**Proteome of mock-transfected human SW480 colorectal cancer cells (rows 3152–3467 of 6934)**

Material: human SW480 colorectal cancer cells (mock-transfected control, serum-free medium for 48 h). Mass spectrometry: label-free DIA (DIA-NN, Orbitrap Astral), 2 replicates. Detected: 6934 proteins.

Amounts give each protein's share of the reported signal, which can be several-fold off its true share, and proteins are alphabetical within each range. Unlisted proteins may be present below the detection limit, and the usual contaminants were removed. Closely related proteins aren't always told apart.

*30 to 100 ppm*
* AASS, Alpha-aminoadipic semialdehyde synthase, mitochondrial
* ABCC4, ATP-binding cassette sub-family C member 4
* ABLIM1, Actin-binding LIM protein 1
* ACOX1, Peroxisomal acyl-coenzyme A oxidase 1
* ACSS1, Acetyl-coenzyme A synthetase 2-like, mitochondrial
* ACTG2, Actin, gamma-enteric smooth muscle
* AFG2A, ATPase family gene 2 protein homolog A
* AKAP8, A-kinase anchor protein 8
* ALDH5A1, Succinate-semialdehyde dehydrogenase, mitochondrial
* ALG2, Alpha-1,3/1,6-mannosyltransferase ALG2
* ANAPC1, Anaphase-promoting complex subunit 1
* ANKZF1, tRNA endonuclease ANKZF1
* ARHGAP12, Rho GTPase-activating protein 12
* ARHGAP4, Rho GTPase-activating protein 4
* ARID1A, AT-rich interactive domain-containing protein 1A
* ARID3B, AT-rich interactive domain-containing protein 3B
* ATG12, Ubiquitin-like protein ATG12
* ATR, Serine/threonine-protein kinase ATR
* ATRX, Transcriptional regulator ATRX
* BAG3, BAG family molecular chaperone regulator 3
* BCAS2, Pre-mRNA-splicing factor SPF27
* BCL7B, B-cell CLL/lymphoma 7 protein family member B
* BID, BH3-interacting domain death agonist
* BNIP1, Vesicle transport protein SEC20
* BRD2, Bromodomain-containing protein 2
* BUB1B, Mitotic checkpoint serine/threonine-protein kinase BUB1 beta
* CADPS2, Calcium-dependent secretion activator 2
* CAMSAP1, Calmodulin-regulated spectrin-associated protein 1
* CASP8, Caspase-8
* CCDC127, Coiled-coil domain-containing protein 127
* CCNB2, G2/mitotic-specific cyclin-B2
* CD47, Leukocyte surface antigen CD47
* CDC42BPA, Serine/threonine-protein kinase MRCK alpha
* CDCA5, Sororin
* CDH1, Cadherin-1
* CDK5, Cyclin-dependent kinase 5
* CDKN2AIP, CDKN2A-interacting protein
* CEP41, Centrosomal protein of 41 kDa
* CGGBP1, CGG triplet repeat-binding protein 1
* CHAF1B, Chromatin assembly factor 1 subunit B
* CHD8, Chromodomain-helicase-DNA-binding protein 8
* CHDH, Choline dehydrogenase, mitochondrial
* CHID1, Chitinase domain-containing protein 1
* CHKA, Choline kinase alpha
* CHRAC1, Chromatin accessibility complex protein 1
* CHST11, Carbohydrate sulfotransferase 11
* CLASP1, CLIP-associating protein 1
* CMTM4, CKLF-like MARVEL transmembrane domain-containing protein 4
* COG8, Conserved oligomeric Golgi complex subunit 8
* COQ6, Ubiquinone biosynthesis monooxygenase COQ6, mitochondrial
* CORO7, Coronin-7
* COX7A2L, Cytochrome c oxidase subunit 7A2-like, mitochondrial
* CRACD, Capping protein-inhibiting regulator of actin dynamics
* CRYBG1, Beta/gamma crystallin domain-containing protein 1
* CSNK1G1, Casein kinase I isoform gamma-1
* CTH, Cystathionine gamma-lyase
* CUL7, Cullin-7
* CUTC, Copper homeostasis protein cutC homolog
* CWC22, Pre-mRNA-splicing factor CWC22 homolog
* CYB5R1, NADH-cytochrome b5 reductase 1
* DAG1, Dystroglycan 1
* DAGLB, Diacylglycerol lipase-beta
* DCAF13, DDB1- and CUL4-associated factor 13
* DCAKD, Dephospho-CoA kinase domain-containing protein
* DCPS, m7GpppX diphosphatase
* DDX10, Probable ATP-dependent RNA helicase DDX10
* DEPDC7, DEP domain-containing protein 7
* DHCR24, Delta(24)-sterol reductase
* DHX38, Pre-mRNA-splicing factor ATP-dependent RNA helicase PRP16
* DHX57, Putative ATP-dependent RNA helicase DHX57
* DMAP1, DNA methyltransferase 1-associated protein 1
* DOCK7, Dedicator of cytokinesis protein 7
* DOP1B, Protein DOP1B
* DPH2, 2-(3-amino-3-carboxypropyl)histidine synthase subunit 2
* DRAP1, Dr1-associated corepressor
* EI24, Etoposide-induced protein 2.4 homolog
* EIF2D, Eukaryotic translation initiation factor 2D
* ELOA, Elongin-A
* ERCC3, General transcription and DNA repair factor IIH helicase/translocase subunit XPB
* ERGIC2, Endoplasmic reticulum-Golgi intermediate compartment protein 2
* EXOC8, Exocyst complex component 8
* EXT2, Exostosin-2
* FAM32A, Protein FAM32A
* FIGNL1, Fidgetin-like protein 1
* FIP1L1, Pre-mRNA 3'-end-processing factor FIP1
* FMC1, Protein FMC1 homolog
* FMNL1, Formin-like protein 1
* FN3K, Fructosamine-3-kinase
* FNBP1, Formin-binding protein 1
* GALK2, N-acetylgalactosamine kinase
* GBF1, Golgi-specific brefeldin A-resistance guanine nucleotide exchange factor 1
* GDAP1, Ganglioside-induced differentiation-associated protein 1
* GEMIN2, Gem-associated protein 2
* GLE1, mRNA export factor GLE1
* GNAI1, Guanine nucleotide-binding protein G(i) subunit alpha-1
* GNAO1, Guanine nucleotide-binding protein G(o) subunit alpha
* GNB1L, Guanine nucleotide-binding protein subunit beta-like protein 1
* GOLPH3, Golgi phosphoprotein 3
* GOPC, Golgi-associated PDZ and coiled-coil motif-containing protein
* GPN1, GPN-loop GTPase 1
* GRN, Progranulin
* GTPBP4, GTP-binding protein 4
* HBS1L, HBS1-like protein
* HDAC3, Histone deacetylase 3
* HDHD3, Haloacid dehalogenase-like hydrolase domain-containing protein 3
* HS2ST1, Heparan sulfate 2-O-sulfotransferase 1
* HSD17B11, Estradiol 17-beta-dehydrogenase 11
* HSF1, Heat shock factor protein 1
* HSPA12A, Heat shock 70 kDa protein 12A
* HTRA2, Serine protease HTRA2, mitochondrial
* HUS1, Checkpoint protein HUS1
* ILVBL, 2-hydroxyacyl-CoA lyase 2
* IMP3, U3 small nucleolar ribonucleoprotein protein IMP3
* IMPA2, Inositol monophosphatase 2
* INTS1, Integrator complex subunit 1
* IRGQ, Immunity-related GTPase family Q protein
* IRS2, Insulin receptor substrate 2
* ISOC2, Isochorismatase domain-containing protein 2
* ITPRID2, Protein ITPRID2
* KCTD9, BTB/POZ domain-containing protein KCTD9
* KLC4, Kinesin light chain 4
* KTI12, Protein KTI12 homolog
* L1RE1, LINE-1 retrotransposable element ORF1 protein
* LAMTOR1, Ragulator complex protein LAMTOR1
* LDAH, Lipid droplet-associated hydrolase
* LEMD3, Inner nuclear membrane protein Man1
* LMO7, LIM domain only protein 7
* LRATD2, Protein LRATD2
* LYPLAL1, Lysophospholipase-like protein 1
* LYRM4, LYR motif-containing protein 4
* MAP2K1, Dual specificity mitogen-activated protein kinase kinase 1
* MAPK4, Mitogen-activated protein kinase 4
* MARS2, Methionine--tRNA ligase, mitochondrial
* MBD3, Methyl-CpG-binding domain protein 3
* MCM3AP, Germinal-center associated nuclear protein
* MECR, Enoyl-[acyl-carrier-protein] reductase, mitochondrial
* MED16, Mediator of RNA polymerase II transcription subunit 16
* MED17, Mediator of RNA polymerase II transcription subunit 17
* MED18, Mediator of RNA polymerase II transcription subunit 18
* MED24, Mediator of RNA polymerase II transcription subunit 24
* METTL16, RNA N(6)-adenosine-methyltransferase METTL16
* MFF, Mitochondrial fission factor
* MFSD1, Lysosomal dipeptide transporter MFSD1
* MGAT5, Alpha-1,6-mannosylglycoprotein 6-beta-N-acetylglucosaminyltransferase A
* MLKL, Mixed lineage kinase domain-like protein
* MMAB, Corrinoid adenosyltransferase MMAB
* MOB2, MOB kinase activator 2
* MOV10, Helicase MOV-10
* MRI1, Methylthioribose-1-phosphate isomerase
* MRPL2, Large ribosomal subunit protein uL2m
* MRPL28, Large ribosomal subunit protein bL28m
* MRPL38, Large ribosomal subunit protein mL38
* MRPS9, Small ribosomal subunit protein uS9m
* MSH3, DNA mismatch repair protein Msh3
* MTA1, Metastasis-associated protein MTA1
* MTFP1, Mitochondrial fission process protein 1
* MTIF2, Translation initiation factor IF-2, mitochondrial
* MTMR1, Phosphatidylinositol-3-phosphate phosphatase MTMR1
* MYO1E, Unconventional myosin-Ie
* NAA20, N-alpha-acetyltransferase 20
* NAA30, N-alpha-acetyltransferase 30
* NCSTN, Nicastrin
* NDC80, Kinetochore protein NDC80 homolog
* NDFIP1, NEDD4 family-interacting protein 1
* NDUFA2, NADH dehydrogenase [ubiquinone] 1 alpha subcomplex subunit 2
* NDUFB11, NADH dehydrogenase [ubiquinone] 1 beta subcomplex subunit 11, mitochondrial
* NEMF, Ribosome quality control complex subunit NEMF
* NFKBIB, NF-kappa-B inhibitor beta
* NSMF, NMDA receptor synaptonuclear signaling and neuronal migration factor
* NTPCR, Cancer-related nucleoside-triphosphatase
* NUCB1, Nucleobindin-1
* OAS3, 2'-5'-oligoadenylate synthase 3
* OBSL1, Obscurin-like protein 1
* OCLN, Occludin
* OCRL, Inositol polyphosphate 5-phosphatase OCRL
* OSBPL2, Oxysterol-binding protein-related protein 2
* OTULIN, Ubiquitin thioesterase otulin
* PAK4, Serine/threonine-protein kinase PAK 4
* PARS2, Probable proline--tRNA ligase, mitochondrial
* PDCD2L, Programmed cell death protein 2-like
* PDCL, Phosducin-like protein
* PDE6D, Retinal rod rhodopsin-sensitive cGMP 3',5'-cyclic phosphodiesterase subunit delta
* PDPR, Pyruvate dehydrogenase phosphatase regulatory subunit, mitochondrial
* PHLDB1, Pleckstrin homology-like domain family B member 1
* PI4K2A, Phosphatidylinositol 4-kinase type 2-alpha
* PIGT, GPI-anchor transamidase component PIGT
* PIMREG, Protein PIMREG
* PIP4K2B, Phosphatidylinositol 5-phosphate 4-kinase type-2 beta
* PISD, Phosphatidylserine decarboxylase proenzyme, mitochondrial
* PKN1, Serine/threonine-protein kinase N1
* PLAUR, Urokinase plasminogen activator surface receptor
* PNPLA6, Patatin-like phospholipase domain-containing protein 6
* POLR3C, DNA-directed RNA polymerase III subunit RPC3
* POLRMT, DNA-directed RNA polymerase, mitochondrial
* POM121C, Nuclear envelope pore membrane protein POM 121C
* PON2, Serum paraoxonase/arylesterase 2
* PPIF, Peptidyl-prolyl cis-trans isomerase F, mitochondrial
* PPIL2, RING-type E3 ubiquitin-protein ligase PPIL2
* PPIP5K2, Inositol hexakisphosphate and diphosphoinositol-pentakisphosphate kinase 2
* PPP1R13L, RelA-associated inhibitor
* PPP1R18, Phostensin
* PPP2R5C, Serine/threonine-protein phosphatase 2A 56 kDa regulatory subunit gamma isoform
* PPP4R3B, Serine/threonine-protein phosphatase 4 regulatory subunit 3B
* PREPL, Prolyl endopeptidase-like
* PRKCG, Protein kinase C gamma type
* PTCD1, Pentatricopeptide repeat-containing protein 1, mitochondrial
* PTER, N-acetyltaurine hydrolase
* PTK7, Inactive tyrosine-protein kinase 7
* PTPMT1, Phosphatidylglycerophosphatase and protein-tyrosine phosphatase 1
* PTRHD1, Putative peptidyl-tRNA hydrolase PTRHD1
* PWP2, Periodic tryptophan protein 2 homolog
* PXN, Paxillin
* RAB3GAP1, Rab3 GTPase-activating protein catalytic subunit
* RABEPK, Rab9 effector protein with kelch motifs
* RAD51AP1, RAD51-associated protein 1
* RALBP1, RalA-binding protein 1
* RAP1GDS1, Rap1 GTPase-GDP dissociation stimulator 1
* RBM6, RNA-binding protein 6
* RBM7, RNA-binding protein 7
* RDH14, Retinol dehydrogenase 14
* REEP3, Receptor expression-enhancing protein 3
* REPS1, RalBP1-associated Eps domain-containing protein 1
* RHOT1, Mitochondrial Rho GTPase 1
* RMDN1, Regulator of microtubule dynamics protein 1
* RNF149, E3 ubiquitin-protein ligase RNF149
* RNF213, E3 ubiquitin-protein ligase RNF213
* RNF214, RING finger protein 214
* RP9, Retinitis pigmentosa 9 protein
* RPP30, Ribonuclease P protein subunit p30
* RPRD1A, Regulation of nuclear pre-mRNA domain-containing protein 1A
* RPS6KB1, Ribosomal protein S6 kinase beta-1
* RRP36, Ribosomal RNA processing protein 36 homolog
* RSRC2, Arginine/serine-rich coiled-coil protein 2
* SDF2, Stromal cell-derived factor 2
* SDF2L1, Stromal cell-derived factor 2-like protein 1
* SDHAF3, Succinate dehydrogenase assembly factor 3, mitochondrial
* SDSL, Serine dehydratase-like
* SEL1L, Protein sel-1 homolog 1
* SEPTIN8, Septin-8
* SETD3, Actin-histidine N-methyltransferase
* SF3B5, Splicing factor 3B subunit 5
* SFT2D2, Vesicle transport protein SFT2B
* SLC1A4, Neutral amino acid transporter A
* SLC27A2, Long-chain fatty acid transport protein 2
* SLC4A2, Anion exchange protein 2
* SLC5A6, Sodium-dependent multivitamin transporter
* SMARCA2, SWI/SNF-related matrix-associated actin-dependent regulator of chromatin subfamily A member 2
* SPAG7, Sperm-associated antigen 7
* SPINT1, Kunitz-type protease inhibitor 1
* STAM2, Signal transducing adapter molecule 2
* STARD3NL, STARD3 N-terminal-like protein
* STARD7, StAR-related lipid transfer protein 7, mitochondrial
* STAT5B, Signal transducer and activator of transcription 5B
* STEEP1, STING ER exit protein
* STK38, Serine/threonine-protein kinase 38
* STX7, Syntaxin-7
* SUDS3, Sin3 histone deacetylase corepressor complex component SDS3
* SUGP2, SURP and G-patch domain-containing protein 2
* SUN1, SUN domain-containing protein 1
* SYP, Synaptophysin
* SZT2, KICSTOR complex protein SZT2
* TACC1, Transforming acidic coiled-coil-containing protein 1
* TACC3, Transforming acidic coiled-coil-containing protein 3
* TAF7, Transcription initiation factor TFIID subunit 7
* TAF9, Transcription initiation factor TFIID subunit 9
* TBC1D24, TBC1 domain family member 24
* TERF2, Telomeric repeat-binding factor 2
* TIMM29, Mitochondrial import inner membrane translocase subunit Tim29
* TMEM167A, Protein kish-A
* TMEM185B, Transmembrane protein 185B
* TMEM209, Transmembrane protein 209
* TMEM51, Transmembrane protein 51
* TMEM9B, Transmembrane protein 9B
* TMTC3, Protein O-mannosyl-transferase TMTC3
* TNIK, TRAF2 and NCK-interacting protein kinase
* TNS4, Tensin-4
* TPP1, Tripeptidyl-peptidase 1
* TRIM16, Tripartite motif-containing protein 16
* TRIM24, Transcription intermediary factor 1-alpha
* TRIM33, E3 ubiquitin-protein ligase TRIM33
* TRIM4, E3 ubiquitin-protein ligase TRIM4
* TRIP12, E3 ubiquitin-protein ligase TRIP12
* TRMT11, tRNA (guanine(10)-N(2))-methyltransferase TRMT11
* TRMT6, tRNA (adenine(58)-N(1))-methyltransferase non-catalytic subunit TRM6
* TSEN34, tRNA-splicing endonuclease subunit Sen34
* TSPYL1, Testis-specific Y-encoded-like protein 1
* TTF1, Transcription termination factor 1
* TTF2, Transcription termination factor 2
* TTYH3, Protein tweety homolog 3
* UACA, Uveal autoantigen with coiled-coil domains and ankyrin repeats
* UBE2Q1, Ubiquitin-conjugating enzyme E2 Q1
* UBE4B, Ubiquitin conjugation factor E4 B
* UBP1, Upstream-binding protein 1
* USP15, Ubiquitin carboxyl-terminal hydrolase 15
* USP22, Ubiquitin carboxyl-terminal hydrolase 22
* UTP4, U3 small nucleolar RNA-associated protein 4 homolog
* VCPIP1, Deubiquitinating protein VCPIP1
* VPS16, Vacuolar protein sorting-associated protein 16 homolog
* VPS28, Vacuolar protein sorting-associated protein 28 homolog
* VPS4A, Vacuolar protein sorting-associated protein 4A
* VPS50, Syndetin
* WAPL, Wings apart-like protein homolog
* WASHC5, WASH complex subunit 5
* WDR26, WD repeat-containing protein 26
* WDR33, pre-mRNA 3' end processing protein WDR33
* WDR70, WD repeat-containing protein 70
* WDR75, WD repeat-containing protein 75
* WWC3, Protein WWC3
* YME1L1, ATP-dependent zinc metalloprotease YME1L1
* ZC3HC1, Zinc finger C3HC-type protein 1
* ZDHHC5, Palmitoyltransferase ZDHHC5
* ZGPAT, Zinc finger CCCH-type with G patch domain-containing protein
* ZNF292, Zinc finger protein 292
* ZNF326, DBIRD complex subunit ZNF326
* ZNF598, E3 ubiquitin-protein ligase ZNF598
* ZNHIT6, Box C/D snoRNA protein 1